== Muconic acid ==

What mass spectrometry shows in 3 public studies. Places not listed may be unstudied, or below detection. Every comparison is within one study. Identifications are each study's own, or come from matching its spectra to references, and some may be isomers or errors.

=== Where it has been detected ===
• fruit (Eriobotrya japonica) [1 study]
• fruit (Prunus armeniaca) [1 study]

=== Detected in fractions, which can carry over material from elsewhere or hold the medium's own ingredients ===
• reactor water, culture medium (microbial community) [1 study]